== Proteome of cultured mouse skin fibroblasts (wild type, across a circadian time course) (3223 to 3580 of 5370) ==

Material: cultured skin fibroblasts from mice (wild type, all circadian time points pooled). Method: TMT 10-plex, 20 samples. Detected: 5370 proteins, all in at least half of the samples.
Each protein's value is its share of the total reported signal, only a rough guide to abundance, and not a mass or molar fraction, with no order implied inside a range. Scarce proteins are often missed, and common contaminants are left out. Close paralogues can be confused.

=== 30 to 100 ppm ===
- Abca9 – ATP-binding cassette sub-family A member 9 [Q8K449]
- Ablim1 – Actin-binding LIM protein 1 [Q8K4G5]
- Acox1 – Peroxisomal acyl-coenzyme A oxidase 1 [Q9R0H0]
- Adar – Double-stranded RNA-specific adenosine deaminase [Q99MU3]
- Aebp1 – Adipocyte enhancer-binding protein 1 [Q640N1]
- Aim1 – Aurora kinase B [E9PVP1]
- Alcam – CD166 antigen [Q61490]
- Anapc4 – Anaphase-promoting complex subunit 4 [Q91W96]
- Apod – Apolipoprotein D [P51910]
- Armc6 – Armadillo repeat-containing protein 6 [Q8BNU0]
- Armcx3 – Armadillo repeat-containing X-linked protein 3 [Q8BHS6]
- Armt1 – Damage-control phosphatase ARMT1 [A6H630]
- Arsk – Arylsulfatase K [Q9D2L1]
- Arvcf – Splicing regulator ARVCF [P98203]
- Ash2l – Set1/Ash2 histone methyltransferase complex subunit ASH2 [Q91X20]
- Atp6ap1 – V-type proton ATPase subunit S1 [Q9R1Q9]
- B3glct – Beta-1,3-glucosyltransferase [Q8BHT6]
- Bnip2 – BCL2/adenovirus E1B 19 kDa protein-interacting protein 2 [O54940]
- Brd3 – Bromodomain-containing protein 3 [Q8K2F0]
- Bri3bp – BRI3-binding protein [Q8BXV2]
- Bsdc1 – BSD domain-containing protein 1 [Q80Y55]
- Btd – Biotinidase [Q8CIF4]
- C1s1/C1s2 – Complement C1s-1 subcomponent [Q8CG14]
- Casp7 – Caspase-7 [P97864]
- Ccm2 – Cerebral cavernous malformations protein 2 homolog [Q8K2Y9]
- Cd80 – T-lymphocyte activation antigen CD80 [Q00609]
- Cdc26 – Anaphase-promoting complex subunit CDC26 [Q99JP4]
- Cdc34 – Ubiquitin-conjugating enzyme E2 R1 [Q8CFI2]
- Cdk5 – Cyclin-dependent kinase 5 [P49615]
- Cdon – Cell adhesion molecule-related/down-regulated by oncogenes [Q32MD9]
- Cers5 – Ceramide synthase 5 [Q9D6K9]
- Chid1 – Chitinase domain-containing protein 1 [Q922Q9]
- Cln5 – Bis(monoacylglycero)phosphate synthase CLN5 [Q3UMW8]
- Coa6 – Cytochrome c oxidase assembly factor 6 homolog [Q8BGD8]
- Cog8 – Conserved oligomeric Golgi complex subunit 8 [Q9JJA2]
- Col11a1 – Collagen alpha-1(XI) chain [Q61245]
- Cox7c – Cytochrome c oxidase subunit 7C, mitochondrial [P17665]
- Cpz – Carboxypeptidase Z [Q8R4V4]
- Crat – Carnitine O-acetyltransferase [P47934]
- Crebbp/Ep300 – Histone lysine acetyltransferase CREBBP [P45481]
- Crnkl1 – Crooked neck-like protein 1 [P63154]
- Cttnbp2nl – CTTNBP2 N-terminal-like protein [Q99LJ0]
- Cyb5b – Cytochrome b5 type B [Q9CQX2]
- Dctn5 – Dynactin subunit 5 [Q9QZB9]
- Dhrs11 – Dehydrogenase/reductase SDR family member 11 [Q3U0B3]
- Diablo – Diablo IAP-binding mitochondrial protein [Q9JIQ3]
- Dnajc11 – DnaJ homolog subfamily C member 11 [Q5U458]
- Dnttip2 – Deoxynucleotidyltransferase terminal-interacting protein 2 [Q8R2M2]
- Dynlt1 – Dynein light chain Tctex-type 1 [P51807]
- Eif2s3y – Eukaryotic translation initiation factor 2 subunit 3, Y-linked [Q9Z0N2]
- Elac2 – Zinc phosphodiesterase ELAC protein 2 [Q80Y81]
- Emc10 – ER membrane protein complex subunit 10 [Q3TAS6]
- Emg1 – Ribosomal RNA small subunit methyltransferase NEP1 [O35130]
- Erlin1 – Erlin-1 [Q91X78]
- Exosc10 – Exosome complex component 10 [P56960]
- F11r – Junctional adhesion molecule A [O88792]
- Faf1 – FAS-associated factor 1 [P54731]
- Fam177a1 – Protein FAM177A1 [Q8BR63]
- Fam210a – Protein FAM210A [Q8BGY7]
- Farp2 – FERM, ARHGEF and pleckstrin domain-containing protein 2 [Q91VS8]
- Foxk1 – Forkhead box protein K1 [P42128]
- Frmd6 – FERM domain-containing protein 6 [Q8C0V9]
- Gatad2b – Transcriptional repressor p66-beta [Q8VHR5]
- Gcc1 – GRIP and coiled-coil domain-containing protein 1 [Q9D4H2]
- Gk/Gk2 – Glycerol kinase [Q64516]
- Gne – Bifunctional UDP-N-acetylglucosamine 2-epimerase/N-acetylmannosamine kinase [Q91WG8]
- Gpaa1 – GPI-anchor transamidase component GPAA1 [Q9WTK3]
- Gpkow – G-patch domain and KOW motifs-containing protein [Q56A08]
- Gsta4 – Glutathione S-transferase A4 [P24472]
- Gstz1 – Maleylacetoacetate isomerase [Q9WVL0]
- Guk1 – Guanylate kinase [Q64520]
- Hccs – Holocytochrome c-type synthase [P53702]
- Heatr3 – HEAT repeat-containing protein 3 [Q8BQM4]
- Hebp2 – Heme-binding protein 2 [Q9WU63]
- Hmgcs2 – Hydroxymethylglutaryl-CoA synthase, mitochondrial [P54869]
- Hsdl2 – Hydroxysteroid dehydrogenase-like protein 2 [Q2TPA8]
- Hspa12b – Heat shock 70 kDa protein 12B [Q9CZJ2]
- Htra2 – Serine protease HTRA2, mitochondrial [Q9JIY5]
- Ikbkg – NF-kappa-B essential modulator [O88522]
- Ints3 – Integrator complex subunit 3 [Q7TPD0]
- Kank1 – KN motif and ankyrin repeat domains 1 [E9Q238]
- Katna1 – Katanin p60 ATPase-containing subunit A1 [Q9WV86]
- Kctd12 – BTB/POZ domain-containing protein KCTD12 [Q6WVG3]
- Kdm3b – Lysine-specific demethylase 3B [Q6ZPY7]
- Lamtor1 – Ragulator complex protein LAMTOR1 [Q9CQ22]
- Lamtor3 – Ragulator complex protein LAMTOR3 [O88653]
- Lclat1 – Lysocardiolipin acyltransferase 1 [Q3UN02]
- Ldah – Lipid droplet-associated hydrolase [Q8BVA5]
- Limd2 – LIM domain-containing protein 2 [Q8BGB5]
- Lrrc20 – Leucine-rich repeat-containing protein 20 [Q8CI70]
- Lrrc8a – Volume-regulated anion channel subunit LRRC8A [Q80WG5]
- Mak16 – Protein MAK16 homolog [Q8BGS0]
- Manbal – Protein MANBAL [Q9D8X0]
- Mecp2 – Methyl-CpG-binding protein 2 [Q9Z2D6]
- Mgat2 – Alpha-1,6-mannosyl-glycoprotein 2-beta-N-acetylglucosaminyltransferase [Q921V5]
- Mmab – Corrinoid adenosyltransferase MMAB [Q9D273]
- Mrpl41 – Large ribosomal subunit protein mL41 [Q9CQN7]
- Mrps6 – Small ribosomal subunit protein bS6m [P58064]
- Msi2 – RNA-binding protein Musashi homolog 2 [Q920Q6]
- Mta2 – Metastasis-associated protein MTA2 [Q9R190]
- Mtor – Serine/threonine-protein kinase mTOR [Q9JLN9]
- Mvd – Diphosphomevalonate decarboxylase [Q99JF5]
- Ncbp2 – Nuclear cap-binding protein subunit 2 [Q9CQ49]
- Ndufa3 – NADH dehydrogenase [ubiquinone] 1 alpha subcomplex subunit 3 [Q9CQ91]
- Necap2 – Adaptin ear-binding coat-associated protein 2 [Q9D1J1]
- Nelfe – Negative elongation factor E [P19426]
- Neu1 – Sialidase-1 [O35657]
- Nt5dc2 – 5-nucleotidase domain containing 2 [Q91X76]
- Nubp1 – Cytosolic Fe-S cluster assembly factor NUBP1 [Q9R060]
- Nudt14 – Uridine diphosphate glucose pyrophosphatase NUDT14 [Q9D142]
- Oasl2 – 2'-5'-oligoadenylate synthase-like protein 2 [Q9Z2F2]
- Ocrl – Inositol polyphosphate 5-phosphatase OCRL [Q6NVF0]
- Optn – Optineurin [Q8K3K8]
- Osbpl9 – Oxysterol-binding protein-related protein 9 [A2A8Z1]
- Paf1 – RNA polymerase II-associated factor 1 homolog [Q8K2T8]
- Pank3 – Pantothenate kinase 3 [Q8R2W9]
- Parp4 – Protein mono-ADP-ribosyltransferase PARP4 [E9PYK3]
- Pcdh7 – Protein Pcdh7 [A2RS43]
- Pde12 – 2',5'-phosphodiesterase 12 [Q3TIU4]
- Pex14 – Peroxisomal membrane protein PEX14 [Q9R0A0]
- Phex – Phosphate-regulating neutral endopeptidase PHEX [P70669]
- Pigk – GPI-anchor transamidase [Q9CXY9]
- Plekha5 – Protein Plekha5 [E9Q6H8]
- Pltp – Phospholipid transfer protein [P55065]
- Poldip3 – Polymerase delta-interacting protein 3 [Q8BG81]
- Polr2d – DNA-directed RNA polymerase II subunit RPB4 [Q9D7M8]
- Ppm1b – Protein phosphatase 1B [P36993]
- Ppp2r5a – Serine/threonine-protein phosphatase 2A 56 kDa regulatory subunit alpha isoform [Q6PD03]
- Ppp4r2 – Serine/threonine-protein phosphatase 4 regulatory subunit 2 [Q0VGB7]
- Ppt2 – Lysosomal thioesterase PPT2 [O35448]
- Ppwd1 – Peptidylprolyl isomerase domain and WD repeat-containing protein 1 [Q8CEC6]
- Prmt3 – Protein arginine N-methyltransferase 3 [Q922H1]
- Prrc2b – Protein PRRC2B [Q7TPM1]
- Prune1 – Exopolyphosphatase PRUNE1 [Q8BIW1]
- Ptpn13 – Tyrosine-protein phosphatase non-receptor type 13 [Q64512]
- Q9CRC3 – UPF0235 protein C15orf40 homolog
- Qsox2 – Sulfhydryl oxidase 2 [Q3TMX7]
- Qtrt2 – Queuine tRNA-ribosyltransferase accessory subunit 2 [B8ZXI1]
- Rab3il1 – Guanine nucleotide exchange factor for Rab-3A [Q8VDV3]
- Rab8b – Ras-related protein Rab-8B [P61028]
- Rap1a – Ras-related protein Rap-1A [P62835]
- Rap2a – Ras-related protein Rap-2a [Q80ZJ1]
- Rbm15 – RNA-binding protein 15 [Q0VBL3]
- Rbm5 – RNA-binding protein 5 [Q91YE7]
- Rbm6 – Protein Rbm6 [S4R1W5]
- Rcor1 – REST corepressor 1 [Q8CFE3]
- Rfc2 – Replication factor C subunit 2 [Q9WUK4]
- Rimoc1 – RAB7A-interacting MON1-CCZ1 complex subunit 1 [Q8BR90]
- Rin1 – Ras and Rab interactor 1 [Q921Q7]
- Rmdn1 – Regulator of microtubule dynamics protein 1 [Q9DCV4]
- Rnaset2b – Protein Rnaset2a [Q5FWA0]
- Rnf181 – E3 ubiquitin-protein ligase RNF181 [Q9CY62]
- Rnf214 – RING finger protein 214 [Q8BFU3]
- RO60 – RNA-binding protein Ro60 [O08848]
- Rpa2 – Replication protein A 32 kDa subunit [Q62193]
- Rpe – Ribulose-phosphate 3-epimerase [Q8VEE0]
- Rpl14 – Large ribosomal subunit protein eL14 [Q9CR57]
- Rpl24 – Large ribosomal subunit protein eL24 [Q8BP67]
- Rrp9 – U3 small nucleolar RNA-interacting protein 2 [Q91WM3]
- Samd4a – Protein Smaug homolog 1 [Q8CBY1]
- Sash1 – SAM and SH3 domain-containing protein 1 [P59808]
- Scaf1 – Splicing factor, arginine/serine-rich 19 [Q5U4C3]
- Sdc4 – Syndecan-4 [O35988]
- Shc1 – SHC-transforming protein 1 [P98083]
- Slc16a3 – Monocarboxylate transporter 4 [P57787]
- Slc44a1 – Choline transporter-like protein 1 [Q6X893]
- Slc4a1ap – Protein Slc4a1ap [E9Q585]
- Slc66a3 – Solute carrier family 66 member 3 [Q8C6U2]
- Slc7a5 – Large neutral amino acids transporter small subunit 1 [Q9Z127]
- Smpd1 – Sphingomyelin phosphodiesterase [Q04519]
- Snf8 – Vacuolar-sorting protein SNF8 [Q9CZ28]
- Snrpe – Small nuclear ribonucleoprotein E [P62305]
- Sp1 – Transcription factor Sp1 [O89090]
- Spcs3 – Signal peptidase complex subunit 3 [Q6ZWQ7]
- Sumf1 – Formylglycine-generating enzyme [Q8R0F3]
- Tango2 – Transport and Golgi organization 2 homolog [P54797]
- Tbc1d17 – TBC1 domain family member 17 [Q8BYH7]
- Tcaf2 – TRPM8 channel-associated factor 2 [Q921K8]
- Tex264 – Testis-expressed protein 264 homolog [E9Q137]
- Thada – tRNA (32-2'-O)-methyltransferase regulator THADA [A8C756]
- Thoc7 – THO complex subunit 7 homolog [Q7TMY4]
- Timp3 – Metalloproteinase inhibitor 3 [P39876]
- Tox4 – TOX high mobility group box family member 4 [Q8BU11]
- Tpgs1 – Tubulin polyglutamylase complex subunit 1 [Q99MS8]
- Tpmt – Thiopurine S-methyltransferase [O55060]
- Trex1 – Three-prime repair exonuclease 1 [Q91XB0]
- Triap1 – TP53-regulated inhibitor of apoptosis 1 [Q9D8Z2]
- Trim32 – E3 ubiquitin-protein ligase TRIM32 [Q8CH72]
- Trrap – Transformation/transcription domain-associated protein [Q80YV3]
- Ttc28 – Tetratricopeptide repeat protein 28 [Q80XJ3]
- Ube2g1 – Ubiquitin-conjugating enzyme E2 G1 [P62254]
- Ublcp1 – Ubiquitin-like domain-containing CTD phosphatase 1 [Q8BGR9]
- Use1 – Vesicle transport protein USE1 [Q9CQ56]
- Usp24 – Ubiquitin carboxyl-terminal hydrolase 24 [B1AY13]
- Usp34 – Ubiquitin carboxyl-terminal hydrolase 34 [Q6ZQ93]
- Utp14a – U3 small nucleolar RNA-associated protein 14 homolog A [Q640M1]
- Vac14 – Protein VAC14 homolog [Q80WQ2]
- Vps11 – Vacuolar protein sorting-associated protein 11 homolog [Q91W86]
- Vps18 – Vacuolar protein sorting-associated protein 18 homolog [Q8R307]
- Vps41 – Vacuolar protein sorting-associated protein 41 homolog [Q5KU39]
- Vps50 – Syndetin [Q8CI71]
- Washc3 – WASH complex subunit 3 [Q9CR27]
- Wdr36 – Protein Wdr36 [Q3TA68]
- Wipf1 – WAS/WASL-interacting protein family member 1 [Q8K1I7]
- Xpo4 – Exportin-4 [Q9ESJ0]
- Yes1 – Tyrosine-protein kinase Yes [Q04736]
- Yipf4 – Protein YIPF4 [Q8C407]
- Zc3hc1 – Zinc finger C3HC-type protein 1 [Q80YV2]
- Zeb2 – Zinc finger E-box-binding homeobox 2 [Q9R0G7]
- Zfp36l2 – mRNA decay activator protein ZFP36L2 [P23949]
- Zmiz1 – Zinc finger MIZ domain-containing protein 1 [Q6P1E1]
- Znf385a – Zinc finger protein 385A [Q8VD12]
- Znfx1 – NFX1-type zinc finger-containing protein 1 [Q8R151]
- Zng1 – Zinc-regulated GTPase metalloprotein activator 1 [Q8VEH6]
- Zswim8 – Zinc finger SWIM domain-containing protein 8 [Q3UHH1]
- Zzef1 – Zinc finger ZZ-type and EF-hand domain-containing protein 1 [Q5SSH7]

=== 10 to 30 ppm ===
- Abcb1b/Abcb1a/Abcb4 – ATP-dependent translocase ABCB1 [P06795]
- Adam17 – Disintegrin and metalloproteinase domain-containing protein 17 [Q9Z0F8]
- Adamts1 – A disintegrin and metalloproteinase with thrombospondin motifs 1 [P97857]
- Adgre5 – Adhesion G protein-coupled receptor E5 [Q9Z0M6]
- Aff4 – AF4/FMR2 family member 4 [Q9ESC8]
- Agpat1 – 1-acyl-sn-glycerol-3-phosphate acyltransferase alpha [O35083]
- Appl1 – DCC-interacting protein 13-alpha [Q8K3H0]
- Arhgap42 – Rho GTPase-activating protein 42 [B2RQE8]
- Arl8b – ADP-ribosylation factor-like protein 8B [Q9CQW2]
- Atg12 – Ubiquitin-like protein ATG12 [Q9CQY1]
- Atp2c1 – Calcium-transporting ATPase type 2C member 1 [Q80XR2]
- Atxn7l3b – Ataxin-7-like protein 3B [Q3UD01]
- Bicc1 – Protein bicaudal C homolog 1 [Q99MQ1]
- Bid – BH3-interacting domain death agonist [P70444]
- Bop1 – Ribosome biogenesis protein BOP1 [P97452]
- Camsap1 – Calmodulin-regulated spectrin-associated protein 1 [A2AHC3]
- Casp9 – Caspase-9 [Q8C3Q9]
- Cbl – E3 ubiquitin-protein ligase CBL [P22682]
- Ccnt1 – Cyclin-T1 [Q9QWV9]
- Chac2 – Putative glutathione-specific gamma-glutamylcyclotransferase 2 [Q9CQG1]
- Chd8 – Chromodomain-helicase-DNA-binding protein 8 [Q09XV5]
- Chst14 – Carbohydrate sulfotransferase 14 [Q80V53]
- Clcn7 – H(+)/Cl(-) exchange transporter 7 [O70496]
- Clns1a – Methylosome subunit pICln [Q61189]
- Cox7a2 – Cytochrome c oxidase subunit 7A2, mitochondrial [P48771]
- Ctbp2 – C-terminal-binding protein 2 [P56546]
- Ctc1 – CST complex subunit CTC1 [Q5SUQ9]
- Ctr9 – RNA polymerase-associated protein CTR9 homolog [Q62018]
- Cyhr1 – Cysteine and histidine-rich protein 1 [Q9QXA1]
- Cyp2f2 – Cytochrome P450 2F2 [P33267]
- Dbt – Lipoamide acyltransferase component of branched-chain alpha-keto acid dehydrogenase complex, mitochondrial [P53395]
- Dcaf1 – DDB1- and CUL4-associated factor 1 [Q80TR8]
- Dcaf5 – DDB1- and CUL4-associated factor 5 [Q80T85]
- Dcp1a – mRNA-decapping enzyme 1A [Q91YD3]
- Dhx36 – ATP-dependent DNA/RNA helicase DHX36 [Q8VHK9]
- Dtnbp1 – Dysbindin [Q91WZ8]
- Dus3l – tRNA-dihydrouridine(47) synthase [NAD(P)(+)]-like [Q91XI1]
- Dusp3 – Dual specificity protein phosphatase 3 [Q9D7X3]
- Dvl3 – Segment polarity protein dishevelled homolog DVL-3 [Q61062]
- Elp5 – Elongator complex protein 5 [Q99L85]
- Emc3 – ER membrane protein complex subunit 3 [Q99KI3]
- Endod1 – Endonuclease domain-containing 1 protein [Q8C522]
- Exoc5 – Exocyst complex component 5 [Q3TPX4]
- Fam118b – Protein FAM118B [Q8C569]
- Fnbp4 – Formin-binding protein 4 [Q6ZQ03]
- Frmd8 – FERM domain-containing protein 8 [Q3UFK8]
- Fundc2 – FUN14 domain-containing protein 2 [Q9D6K8]
- Gemin4 – Gem (Nuclear organelle) associated protein 4 [Q6P6L6]
- Ggt5 – Glutathione hydrolase 5 proenzyme [Q9Z2A9]
- Gipc1 – PDZ domain-containing protein GIPC1 [Q9Z0G0]
- Gm21992 – Protein Gm21992 [F7BGR7]
- Golm1 – Golgi membrane protein 1 [Q91XA2]
- Grcc10 – Protein C10 [O35127]
- Gtf2b – Transcription initiation factor IIB [P62915]
- Gtf3c4 – General transcription factor 3C polypeptide 4 [Q8BMQ2]
- Hps5 – BLOC-2 complex member HPS5 [P59438]
- Hs2st1 – Heparan sulfate 2-O-sulfotransferase 1 [Q8R3H7]
- Hspbp1 – Hsp70-binding protein 1 [Q99P31]
- Ints8 – Integrator complex subunit 8 [Q80V86]
- Ipo11 – Importin-11 [Q8K2V6]
- Kras – GTPase KRas [P32883]
- Lgalsl – Galectin-related protein [Q8VED9]
- Lipe – Hormone-sensitive lipase [P54310]
- Lnpk – Endoplasmic reticulum junction formation protein lunapark [Q7TQ95]
- Lrrc58 – Leucine-rich repeat-containing protein 58 [Q3UGP9]
- Lsm1 – U6 snRNA-associated Sm-like protein LSm1 [Q8VC85]
- Ly6c1 – Lymphocyte antigen 6C1 [P0CW02]
- Man1a2 – Mannosyl-oligosaccharide 1,2-alpha-mannosidase IB [P39098]
- Mfn1 – Mitofusin-1 [Q811U4]
- Mpc1 – Mitochondrial pyruvate carrier 1 [P63030]
- Mrps18b – Small ribosomal subunit protein mS40 [Q99N84]
- Mrtfb – Myocardin-related transcription factor B [P59759]
- Mtmr9 – Myotubularin-related protein 9 [Q9Z2D0]
- Naprt – Nicotinate phosphoribosyltransferase [Q8CC86]
- Nat10 – RNA cytidine acetyltransferase [Q8K224]
- Nhlrc3 – NHL repeat-containing protein 3 [Q8CCH2]
- Noc2l – Nucleolar complex protein 2 homolog [Q9WV70]
- Nol6 – Nucleolar protein 6 [Q8R5K4]
- Nt5dc1 – 5'-nucleotidase domain-containing protein 1 [Q8C5P5]
- Ntmt1 – N-terminal Xaa-Pro-Lys N-methyltransferase 1 [Q8R2U4]
- Numb – Protein numb homolog [Q9QZS3]
- Nup43 – Nucleoporin Nup43 [P59235]
- Pacs1 – Phosphofurin acidic cluster sorting protein 1 [Q8K212]
- Pafah2 – Platelet-activating factor acetylhydrolase 2, cytoplasmic [Q8VDG7]
- Parl – Presenilin-associated rhomboid-like protein, mitochondrial [Q5XJY4]
- Pcbd2 – Pterin-4-alpha-carbinolamine dehydratase 2 [Q9CZL5]
- Pcyox1l – Prenylcysteine oxidase 1-like [Q8C7K6]
- Pde3b – cGMP-inhibited 3',5'-cyclic phosphodiesterase 3B [Q61409]
- Phf10 – PHD finger protein 10 [Q9D8M7]
- Phf6 – PHD finger protein 6 [Q9D4J7]
- Pi4ka – Phosphatidylinositol 4-kinase alpha [E9Q3L2]
- Pid1 – PTB-containing, cubilin and LRP1-interacting protein [Q3UBG2]
- Pkn1 – Serine/threonine-protein kinase N1 [P70268]
- Plat – Tissue-type plasminogen activator [P11214]
- Pon2 – Serum paraoxonase/arylesterase 2 [Q62086]
- Ppcs – Phosphopantothenate--cysteine ligase [Q8VDG5]
- Ppp1cb – Serine/threonine-protein phosphatase PP1-beta catalytic subunit [P62141]
- Ptbp3 – Polypyrimidine tract-binding protein 3 [Q8BHD7]
- Ptp4a2 – Protein tyrosine phosphatase type IVA 2 [O70274]
- Qki – KH domain-containing RNA-binding protein QKI [Q9QYS9]
- Rab11fip1 – Rab11 family-interacting protein 1 [Q9D620]
- Rabif – Guanine nucleotide exchange factor MSS4 [Q91X96]
- Rabl6 – Rab-like protein 6 [Q5U3K5]
- Rad23a – UV excision repair protein RAD23 homolog A [P54726]
- Raet1e – Retinoic acid early-inducible protein 1-epsilon [Q9CZQ6]
- Rbbp6 – E3 ubiquitin-protein ligase RBBP6 [P97868]
- Rmdn3 – Regulator of microtubule dynamics protein 3 [Q3UJU9]
- Rnf185 – E3 ubiquitin-protein ligase RNF185 [Q91YT2]
- Robo2 – Roundabout homolog 2 [Q7TPD3]
- Rrp12 – RRP12-like protein [Q6P5B0]
- Scrn1 – Secernin-1 [Q9CZC8]
- Scrn2 – Secernin-2 [Q8VCA8]
- Sepsecs – O-phosphoseryl-tRNA(Sec) selenium transferase [Q6P6M7]
- Setd7 – Histone-lysine N-methyltransferase SETD7 [Q8VHL1]
- Shoc2 – Leucine-rich repeat protein SHOC-2 [O88520]
- Slc9a1 – Sodium/hydrogen exchanger 1 [Q61165]
- Smc1b – Structural maintenance of chromosomes protein 1B [Q920F6]
- Sos1 – Son of sevenless homolog 1 [Q62245]
- Spcs1 – Signal peptidase complex subunit 1 [Q9D958]
- Spon2 – Spondin-2 [Q8BMS2]
- Sqstm1 – Sequestosome-1 [Q64337]
- Srgap2 – SLIT-ROBO Rho GTPase-activating protein 2 [Q91Z67]
- Stk38 – Serine/threonine-protein kinase 38 [Q91VJ4]
- Ston2 – Stonin-2 [Q8BZ60]
- Tfip11 – Tuftelin-interacting protein 11 [Q9ERA6]
- Thg1l – Probable tRNA(His) guanylyltransferase [Q9CY52]
- Thoc6 – THO complex subunit 6 homolog [Q5U4D9]
- Tmed3 – Transmembrane emp24 domain-containing protein 3 [Q78IS1]
- Tmeff2 – Tomoregulin-2 [Q9QYM9]
- Tmem119 – Transmembrane protein 119 [Q8R138]
- Trappc13 – Trafficking protein particle complex subunit 13 [Q3TIR1]
- Trappc6b – Trafficking protein particle complex subunit 6B [Q9D289]
- Trmt1l – tRNA (guanine(27)-N(2))-dimethyltransferase [A2RSY6]
- Tsr1 – Pre-rRNA-processing protein TSR1 homolog [Q5SWD9]
- Tut7 – Terminal uridylyltransferase 7 [Q5BLK4]
- Twsg1 – Twisted gastrulation protein homolog 1 [Q9EP52]
- Ube2l6 – Ubiquitin/ISG15-conjugating enzyme E2 L6 [Q9QZU9]
- Uchl1 – Ubiquitin carboxyl-terminal hydrolase isozyme L1 [Q9R0P9]
- Unc45a – Protein unc-45 homolog A [Q99KD5]
- Usp40 – Ubiquitin carboxyl-terminal hydrolase 40 [Q8BWR4]
- Vps45 – Vacuolar protein sorting-associated protein 45 [P97390]
- Wdr43 – WD repeat-containing protein 43 [Q6ZQL4]